# Proteins in the nuclear fraction of Sendai virus-infected human fibroblasts (1 to 511 of 6643)

Human fibroblasts were infected with Sendai virus and then split into nuclear, organelle and cytosolic fractions. Sendai virus is a mouse paramyxovirus with a negative-strand RNA genome that is a strong trigger of the RIG-I/MAVS pathway, which sets off interferon and inflammatory signalling. This page covers the nuclear fraction.

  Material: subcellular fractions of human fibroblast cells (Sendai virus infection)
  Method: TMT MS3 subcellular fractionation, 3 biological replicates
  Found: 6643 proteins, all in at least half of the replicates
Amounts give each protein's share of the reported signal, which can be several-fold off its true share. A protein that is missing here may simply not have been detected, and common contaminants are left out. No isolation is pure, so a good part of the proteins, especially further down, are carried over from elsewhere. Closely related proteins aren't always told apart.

1. AHNAK [1.2%]
2. PLEC [0.7%]
3. VIM [0.67%]
4. MYH9 [0.57%]
5. FLNA [0.57%]
6. LMNA [0.46%]
7. H4C1 [0.46%]
8. FN1 [0.43%]
9. GAPDH [0.39%]
10. PRKDC [0.38%]
11. COL6A3 [0.35%]
12. H2BC18 [0.33%]
13. MKI67 [0.29%]
14. HNRNPM [0.26%]
15. ACTA2 [0.24%]
16. HSPA5 [0.23%]
17. MYOF [0.23%]
18. SPTAN1 [0.23%]
19. HSP90B1 [0.22%]
20. SNRNP200 [0.21%]
21. NUMA1 [0.21%]
22. SPTBN1 [0.21%]
23. PRPF8 [0.21%]
24. DYNC1H1 [0.2%]
25. HNRNPU [0.2%]
26. DST [0.2%]
27. RANBP2 [0.2%]
28. TPR [0.2%]
29. MACF1 [0.19%]
30. HNRNPA2B1 [0.18%]
31. NPM1 [0.18%]
32. ANXA2 [0.17%]
33. PARP1 [0.17%]
34. EEF1A1 [0.17%]
35. ACTG1 [0.17%]
36. CALR [0.17%]
37. UTRN [0.17%]
38. NONO [0.17%]
39. HSPD1 [0.16%]
40. FLNC [0.16%]
41. CALD1 [0.16%]
42. RRBP1 [0.16%]
43. ILF3 [0.16%]
44. HNRNPK [0.16%]
45. LMO7 [0.16%]
46. TLN1 [0.16%]
47. SFPQ [0.16%]
48. MYH10 [0.16%]
49. TOP2B [0.15%]
50. XRCC5 [0.15%]
51. HNRNPL [0.15%]
52. HSPA8 [0.15%]
53. XRCC6 [0.15%]
54. SMC1A [0.15%]
55. DDX21 [0.15%]
56. SERPINH1 [0.14%]
57. DHX9 [0.14%]
58. HNRNPA1 [0.14%]
59. P4HB [0.14%]
60. SYNE1 [0.14%]
61. EEF2 [0.14%]
62. MAP4 [0.14%]
63. HDLBP [0.14%]
64. HSPA9 [0.14%]
65. VCL [0.13%]
66. PDIA3 [0.13%]
67. ACTN1 [0.13%]
68. DDX5 [0.13%]
69. HNRNPA3 [0.13%]
70. DDX17 [0.12%]
71. EFTUD2 [0.12%]
72. SF3B1 [0.12%]
73. HSP90AA1 [0.12%]
74. CKAP4 [0.12%]
75. TRIM28 [0.12%]
76. TOP2A [0.12%]
77. HNRNPR [0.12%]
78. SMCHD1 [0.12%]
79. HNRNPC [0.12%]
80. LMNB2 [0.12%]
81. LMNB1 [0.12%]
82. PDIA4 [0.12%]
83. ALDOA [0.12%]
84. MYLK [0.11%]
85. NCL [0.11%]
86. RPN1 [0.11%]
87. PDCD11 [0.11%]
88. MATR3 [0.11%]
89. H3C1 [0.11%]
90. GTF2I [0.11%]
91. LRPPRC [0.11%]
92. COL12A1 [0.11%]
93. GOLGB1 [0.11%]
94. ANLN [0.11%]
95. DNMT1 [0.11%]
96. H2AX [0.11%]
97. PKM [0.11%]
98. FLNB [0.1%]
99. SMC3 [0.1%]
100. CENPF [0.1%]
101. GCN1 [0.1%]
102. ATP5F1B [0.1%]
103. ADAR [0.1%]
104. KHSRP [0.099%]
105. SF3B3 [0.099%]
106. SF3B2 [0.098%]
107. BAZ1B [0.098%]
108. ACIN1 [0.098%]
109. NES [0.098%]
110. KTN1 [0.097%]
111. GANAB [0.097%]
112. ANPEP [0.096%]
113. HNRNPAB [0.094%]
114. MAP1B [0.094%]
115. RECQL [0.094%]
116. RAD50 [0.093%]
117. VCP [0.091%]
118. MYBBP1A [0.091%]
119. RBMX [0.091%]
120. EHD2 [0.09%]
121. CANX [0.09%]
122. TOP1 [0.09%]
123. CLTC [0.089%]
124. EIF3A [0.089%]
125. CHD4 [0.089%]
126. COL6A1 [0.088%]
127. ACTN4 [0.088%]
128. TPX2 [0.088%]
129. CALU [0.088%]
130. RPL3 [0.088%]
131. ATP1A1 [0.086%]
132. TP53BP1 [0.086%]
133. HADHA [0.085%]
134. SEPTIN9 [0.084%]
135. TCOF1 [0.084%]
136. PRPF6 [0.084%]
137. SUPT16H [0.083%]
138. HNRNPUL2 [0.083%]
139. ITGB1 [0.083%]
140. UACA [0.082%]
141. HNRNPDL [0.082%]
142. HNRNPD [0.081%]
143. FKBP10 [0.08%]
144. NUP153 [0.08%]
145. PRKCSH [0.08%]
146. DDB1 [0.079%]
147. HNRNPH1 [0.079%]
148. CORO1C [0.079%]
149. RIF1 [0.078%]
150. DDX1 [0.078%]
151. SMARCA5 [0.078%]
152. SMARCA1 [0.078%]
153. MYL12B [0.078%]
154. POLR2A [0.077%]
155. SRRT [0.077%]
156. CAVIN1 [0.077%]
157. SYNE2 [0.077%]
158. RPS3A [0.077%]
159. ATP2A2 [0.077%]
160. LRP1 [0.077%]
161. DDX46 [0.076%]
162. NOP56 [0.076%]
163. THRAP3 [0.076%]
164. DDX39B [0.075%]
165. CDC5L [0.074%]
166. PDS5B [0.074%]
167. MSN [0.074%]
168. EEF1A2 [0.074%]
169. COL1A1 [0.074%]
170. SND1 [0.074%]
171. MCM5 [0.073%]
172. MDH2 [0.073%]
173. RPS3 [0.073%]
174. SUPT6H [0.072%]
175. MCM3 [0.072%]
176. MYO1C [0.072%]
177. VDAC1 [0.072%]
178. COL6A2 [0.072%]
179. XRN2 [0.072%]
180. IFI16 [0.071%]
181. UGGT1 [0.071%]
182. MCM7 [0.071%]
183. MCM4 [0.071%]
184. IQGAP1 [0.071%]
185. LIMA1 [0.071%]
186. AHCTF1 [0.071%]
187. SRRM2 [0.07%]
188. CKAP5 [0.07%]
189. SF3A1 [0.07%]
190. KIF4A [0.07%]
191. FUBP1 [0.069%]
192. PPIB [0.069%]
193. MCM2 [0.069%]
194. HNRNPUL1 [0.069%]
195. COL1A2 [0.069%]
196. PTBP1 [0.068%]
197. ILF2 [0.068%]
198. ATP5F1A [0.068%]
199. ZNF638 [0.068%]
200. SMARCC2 [0.068%]
201. NOLC1 [0.067%]
202. DDX23 [0.067%]
203. MSH6 [0.067%]
204. CSPG4 [0.066%]
205. EIF4G1 [0.066%]
206. SYNCRIP [0.066%]
207. USP7 [0.066%]
208. MTA2 [0.066%]
209. LAMC1 [0.066%]
210. MPRIP [0.066%]
211. HYOU1 [0.066%]
212. YLPM1 [0.065%]
213. UHRF1 [0.065%]
214. HCFC1 [0.065%]
215. MTREX [0.065%]
216. DDX3X [0.065%]
217. SEPTIN2 [0.064%]
218. NUP98 [0.064%]
219. DDX18 [0.064%]
220. TMPO [0.064%]
221. POTEI [0.063%]
222. CNN3 [0.063%]
223. SMARCA4 [0.062%]
224. EXOSC10 [0.062%]
225. RPL4 [0.062%]
226. DEK [0.062%]
227. TNC [0.062%]
228. NUP205 [0.062%]
229. MCM6 [0.062%]
230. NOMO2 [0.062%]
231. NAT10 [0.062%]
232. GOLGA4 [0.062%]
233. RPL5 [0.062%]
234. THBS1 [0.062%]
235. API5 [0.062%]
236. RRP12 [0.061%]
237. RSL1D1 [0.061%]
238. KHDRBS1 [0.061%]
239. PDS5A [0.061%]
240. PNN [0.061%]
241. SMC4 [0.061%]
242. SON [0.061%]
243. H1-5 [0.061%]
244. SNRNP70 [0.061%]
245. BOD1L1 [0.061%]
246. PRDX1 [0.06%]
247. SRSF1 [0.06%]
248. CUL4B [0.06%]
249. PRPF3 [0.06%]
250. PA2G4 [0.06%]
251. RPS27A [0.06%]
252. AP2B1 [0.059%]
253. NCOR2 [0.059%]
254. H1-3 [0.059%]
255. FTSJ3 [0.059%]
256. FBL [0.059%]
257. TAGLN [0.059%]
258. HP1BP3 [0.059%]
259. HEATR1 [0.059%]
260. TLN2 [0.058%]
261. SMARCC1 [0.058%]
262. SART1 [0.058%]
263. NEXN [0.058%]
264. EEF1G [0.058%]
265. NUP93 [0.057%]
266. UTP20 [0.057%]
267. CTNND1 [0.057%]
268. MSH2 [0.057%]
269. CCAR1 [0.057%]
270. EZR [0.057%]
271. TCERG1 [0.057%]
272. DIDO1 [0.057%]
273. PALM2AKAP2 [0.057%]
274. ATAD2 [0.056%]
275. MYO1B [0.056%]
276. NUP214 [0.056%]
277. ALDH18A1 [0.056%]
278. TUFM [0.056%]
279. ASPH [0.056%]
280. UTP14A [0.056%]
281. ESYT1 [0.056%]
282. ACO2 [0.056%]
283. RPL17 [0.056%]
284. MYH11 [0.056%]
285. PRPF19 [0.055%]
286. ACLY [0.055%]
287. CCAR2 [0.055%]
288. RBM25 [0.055%]
289. EIF4G2 [0.055%]
290. P4HA1 [0.055%]
291. CIT [0.055%]
292. DIS3 [0.055%]
293. EIF4A3 [0.055%]
294. PLOD2 [0.054%]
295. MYL6 [0.054%]
296. HK1 [0.054%]
297. CCT5 [0.054%]
298. NUP133 [0.054%]
299. BCLAF1 [0.054%]
300. DHX15 [0.054%]
301. PUF60 [0.054%]
302. CNN2 [0.054%]
303. SF3A3 [0.053%]
304. AP2A1 [0.053%]
305. PBRM1 [0.053%]
306. MTHFD1 [0.053%]
307. GLUD1 [0.053%]
308. CAND1 [0.053%]
309. EPB41L2 [0.053%]
310. RTCB [0.053%]
311. TXNDC5 [0.053%]
312. SEPTIN7 [0.053%]
313. IMMT [0.053%]
314. DDX42 [0.052%]
315. DDX27 [0.052%]
316. MDC1 [0.052%]
317. RAI14 [0.052%]
318. CCT2 [0.052%]
319. HSPA4 [0.052%]
320. SSRP1 [0.052%]
321. PRRC2C [0.051%]
322. NOP58 [0.051%]
323. RPL10A [0.051%]
324. HSPG2 [0.051%]
325. RPS4X [0.051%]
326. CCT3 [0.051%]
327. FAT1 [0.051%]
328. PDLIM7 [0.051%]
329. COPA [0.051%]
330. GTPBP4 [0.05%]
331. NSD2 [0.05%]
332. TRRAP [0.05%]
333. CHD3 [0.05%]
334. NOP2 [0.05%]
335. ZFR [0.05%]
336. CCT8 [0.05%]
337. SYNE3 [0.05%]
338. POP1 [0.05%]
339. TAF15 [0.05%]
340. EEA1 [0.05%]
341. WDR3 [0.05%]
342. APEX1 [0.049%]
343. CBX5 [0.049%]
344. SRPRA [0.049%]
345. TRIP11 [0.049%]
346. RPS2 [0.049%]
347. PCNA [0.049%]
348. SMTN [0.049%]
349. HUWE1 [0.049%]
350. PTGS2 [0.049%]
351. WAPL [0.049%]
352. ITGAV [0.049%]
353. RBM39 [0.049%]
354. P4HA2 [0.048%]
355. PLOD1 [0.048%]
356. CTNNA1 [0.048%]
357. BRD4 [0.048%]
358. FERMT2 [0.048%]
359. HSP90AB1 [0.048%]
360. MXRA5 [0.048%]
361. UBTF [0.048%]
362. HADHB [0.048%]
363. TJP1 [0.048%]
364. NNT [0.048%]
365. KIF23 [0.048%]
366. SHMT2 [0.048%]
367. MORC3 [0.048%]
368. MDN1 [0.048%]
369. UBR5 [0.047%]
370. STIP1 [0.047%]
371. MAP1A [0.047%]
372. GPD2 [0.047%]
373. CD44 [0.047%]
374. NOC3L [0.047%]
375. G3BP1 [0.047%]
376. RSF1 [0.047%]
377. ACSL3 [0.047%]
378. U2AF2 [0.047%]
379. RNF20 [0.047%]
380. PSMD1 [0.047%]
381. ATP2B1 [0.046%]
382. PITRM1 [0.046%]
383. EEF1D [0.046%]
384. ALCAM [0.046%]
385. STAG2 [0.046%]
386. PSMC3 [0.046%]
387. HELLS [0.046%]
388. PSPC1 [0.046%]
389. TRIP12 [0.046%]
390. POLR2B [0.046%]
391. DDX24 [0.046%]
392. ATL3 [0.046%]
393. NUP107 [0.046%]
394. NIPBL [0.046%]
395. ALDH1L2 [0.046%]
396. NUP155 [0.046%]
397. RBM28 [0.045%]
398. HMGB1 [0.045%]
399. SMC2 [0.045%]
400. CYB5R3 [0.045%]
401. HSD17B4 [0.045%]
402. RCC2 [0.045%]
403. VAPA [0.045%]
404. LAMB1 [0.045%]
405. CEBPZ [0.045%]
406. GNL3 [0.045%]
407. RBM14 [0.045%]
408. GLG1 [0.045%]
409. PRPF40A [0.045%]
410. ALYREF [0.045%]
411. LUZP1 [0.045%]
412. ARID1A [0.044%]
413. UPF1 [0.044%]
414. MIA3 [0.044%]
415. LRRC59 [0.044%]
416. BPTF [0.044%]
417. P3H1 [0.044%]
418. SACS [0.044%]
419. PARP14 [0.044%]
420. BCAP31 [0.044%]
421. RACK1 [0.044%]
422. MTHFD1L [0.044%]
423. DOCK10 [0.044%]
424. PABPC4 [0.044%]
425. ACADVL [0.044%]
426. TOR1AIP1 [0.044%]
427. MRE11 [0.044%]
428. NASP [0.043%]
429. PRP4K [0.043%]
430. PRPF4 [0.043%]
431. PGK1 [0.043%]
432. NSUN2 [0.043%]
433. RPN2 [0.043%]
434. CFL1 [0.043%]
435. RNF40 [0.043%]
436. HNRNPF [0.043%]
437. SEPTIN11 [0.043%]
438. PABPC1 [0.043%]
439. TAGLN2 [0.043%]
440. GNL2 [0.042%]
441. OGDH [0.042%]
442. POLR1A [0.042%]
443. ZC3HAV1 [0.042%]
444. CAST [0.042%]
445. SNRPD3 [0.042%]
446. U2SURP [0.042%]
447. RPL7A [0.042%]
448. CNOT1 [0.042%]
449. ILK [0.042%]
450. DDX54 [0.041%]
451. SAFB2 [0.041%]
452. POLDIP3 [0.041%]
453. SUPT5H [0.041%]
454. PPFIBP1 [0.041%]
455. EMC1 [0.041%]
456. HNRNPH3 [0.041%]
457. SRP54 [0.041%]
458. SRRM1 [0.041%]
459. GLS [0.041%]
460. HNRNPA0 [0.041%]
461. FBN1 [0.041%]
462. IKBIP [0.041%]
463. MME [0.041%]
464. MTA1 [0.04%]
465. DDX50 [0.04%]
466. TOMM70 [0.04%]
467. GTF3C1 [0.04%]
468. PTGS1 [0.04%]
469. RPL7 [0.04%]
470. ATRX [0.04%]
471. RPL10 [0.04%]
472. RCC1 [0.04%]
473. SLTM [0.04%]
474. PDIA6 [0.04%]
475. FH [0.04%]
476. SSB [0.04%]
477. RPL8 [0.04%]
478. SLC25A24 [0.04%]
479. ZC3H14 [0.04%]
480. LONP1 [0.04%]
481. NUP50 [0.04%]
482. TCP1 [0.04%]
483. CCT4 [0.04%]
484. RPL32 [0.04%]
485. RTRAF [0.039%]
486. THOC2 [0.039%]
487. IPO5 [0.039%]
488. TPT1 [0.039%]
489. RANGAP1 [0.039%]
490. SEC63 [0.039%]
491. LEMD3 [0.039%]
492. HDAC2 [0.039%]
493. PHB2 [0.039%]
494. RPL21 [0.039%]
495. RPS9 [0.039%]
496. OPA1 [0.039%]
497. ATAD3B [0.039%]
498. TMEM214 [0.039%]
499. XPO1 [0.039%]
500. EEF1B2 [0.039%]
501. SART3 [0.039%]
502. DKC1 [0.039%]
503. PHIP [0.039%]
504. LIG3 [0.039%]
505. PALLD [0.039%]
506. RBBP7 [0.039%]
507. WDHD1 [0.039%]
508. PSIP1 [0.039%]
509. FUS [0.039%]
510. COLGALT1 [0.038%]
511. KMT2A [0.038%]

Histones, lamin A/C, DNA-PK catalytic subunit, Ki-67 and spliceosome proteins are among the top entries. High levels of cytoskeletal proteins such as AHNAK, plectin and vimentin show that this is a crude nuclear fraction.